PD1

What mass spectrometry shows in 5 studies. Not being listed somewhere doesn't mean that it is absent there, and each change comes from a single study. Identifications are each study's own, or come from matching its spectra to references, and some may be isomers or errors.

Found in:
- blood serum (Mus musculus)	3 studies
- colon (Mus musculus)	1 study
- blood plasma (Rattus norvegicus)	1 study

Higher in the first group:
- blood plasma of male F344 Pirc rats | low-dose TP-252 vs control diet | 2.4× (n=7)